**Danio rerio hip1 (Huntingtin-interacting protein 1)**

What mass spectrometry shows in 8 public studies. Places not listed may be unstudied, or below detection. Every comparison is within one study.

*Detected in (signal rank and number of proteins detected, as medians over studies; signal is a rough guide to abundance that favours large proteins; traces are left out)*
liver; no. 1200 of 5200 (1 study)
ventricle; no. 1300 of 5000 (1 study)
atrium; no. 1500 of 5300 (1 study)
PAC2 cells; no. 1800 of 6400 (1 study)
endothelial cells; no. 1100 of 2000 (1 study)
gastrointestinal tract; no. 1100 of 1700 (1 study)
larva; no. 2400 of 6000 (1 study)
embryo; no. 2000 of 3800 (1 study)
larval trunk; no. 3400 of 5700 (1 study)